## Cricetulus griseus 40S ribosomal protein S10 (I79_013631)

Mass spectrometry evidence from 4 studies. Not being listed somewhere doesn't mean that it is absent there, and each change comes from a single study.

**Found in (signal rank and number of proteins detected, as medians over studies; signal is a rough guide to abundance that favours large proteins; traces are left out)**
* CHO-K1GS cells — rank 370 of 4700 (1 study)
* CHO-K1 cells — rank 830 of 4400 (3 studies, 150 to 1100)

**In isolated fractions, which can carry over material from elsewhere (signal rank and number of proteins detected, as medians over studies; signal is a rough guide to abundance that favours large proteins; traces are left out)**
* CHO cells, subcellular fractions pooled — rank 340 of 4600 (1 study)